Bacillus subtilis mreB, Cell shape-determining protein MreB [Q01465]

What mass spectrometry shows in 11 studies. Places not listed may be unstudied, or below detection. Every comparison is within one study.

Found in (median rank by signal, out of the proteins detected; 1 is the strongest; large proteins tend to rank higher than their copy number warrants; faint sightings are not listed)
- cultured cells [no. 150 of 1700 (7 studies, 89 to 700)]
- pellicle biofilm [no. 190 of 2500 (1 study)]
- spores [no. 420 of 1300 (1 study)]
- spores and germinating cells [no. 860 of 1500 (1 study)]

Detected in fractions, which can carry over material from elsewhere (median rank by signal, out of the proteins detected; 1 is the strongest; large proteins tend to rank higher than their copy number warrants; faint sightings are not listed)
- cultured cells, soluble fraction [no. 200 of 1700 (1 study)]
- cultured cells, cytosol [no. 230 of 1100 (1 study)]

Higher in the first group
- Bacillus subtilis cultures grown in LB medium at 37 °C; ymcA deletion vs wild type, before heat shock: 1.8x (n=3)
- Bacillus subtilis cultures grown in LB medium at 37 °C; ymcA deletion vs wild type, 60 min after shift to 54 °C: 1.8x (n=3)
- Bacillus subtilis 168 cells grown in LB; ymcA deletion vs wild type, late exponential phase: 1.7x (n=4)
- Bacillus subtilis 168 cells grown in LB; ymcA deletion vs (p)ppGpp0 parent, late exponential phase: 1.8x (n=4)

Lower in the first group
- Bacillus subtilis 168 cells grown in LB; transition phase vs late exponential phase, wild type: 1.5x (n=4)